## rpsI (Small ribosomal subunit protein uS9), Pseudomonas aeruginosa

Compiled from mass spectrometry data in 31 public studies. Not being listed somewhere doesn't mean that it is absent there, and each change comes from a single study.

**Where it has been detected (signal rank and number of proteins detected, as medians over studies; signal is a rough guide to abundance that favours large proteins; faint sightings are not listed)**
cultured cells (Pseudomonas aeruginosa with Pseudomonas phage phiKZ): rank 34 of 3000 (2 studies, 18 to 50)
intracellular in epithelial cells (Pseudomonas aeruginosa with Homo sapiens): rank 59 of 4200 (1 study)
cultured cells: rank 120 of 2300 (22 studies, middle half 56 to 170)
cultured cells (Pseudomonas aeruginosa with Pseudomonas phage WCHPA-P1): rank 190 of 3400 (1 study)

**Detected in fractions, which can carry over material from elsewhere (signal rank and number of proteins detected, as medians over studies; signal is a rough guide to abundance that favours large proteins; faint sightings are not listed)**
cultured cells, membranes: rank 39 of 3600 (1 study)
cultured cells, soluble fraction: rank 55 of 2200 (1 study)
cultured cells, extracellular vesicles: rank 46 of 1500 (2 studies, 23 to 68)
cultured cells, polyphosphate granule-enriched pellet: rank 34 of 720 (1 study)
cultured cells, culture medium: rank 88 of 440 (1 study)

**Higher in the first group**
Pseudomonas aeruginosa cultured in LB medium to early stationary phase | oxaborole-resistant mutant 10 vs wild type | 1.6-fold (n=4)
Pseudomonas aeruginosa cultured in LB medium to early stationary phase | oxaborole-resistant mutant 11 vs wild type | 1.6-fold (n=4)
Pseudomonas aeruginosa UCBPP-PA14 cells in MOPS minimal medium | nutrient-replete growth vs 48 h nitrogen starvation | 3-fold (n=4)

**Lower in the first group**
Pseudomonas aeruginosa PA14 cultures | SsoPox W263I lactonase vs inactive SsoPox 5A8 | 1.9-fold (n=4)
Pseudomonas aeruginosa PA14 cultures | SsoPox W263I plus GcL lactonases vs inactive SsoPox 5A8 | 2-fold (n=4)
Pseudomonas aeruginosa PA14 liquid cultures | 6 h vs 1 h of growth | 1.7-fold (n=4)
Pseudomonas aeruginosa PA14 liquid cultures | 10 h vs 1 h of growth | 2.4-fold (n=4)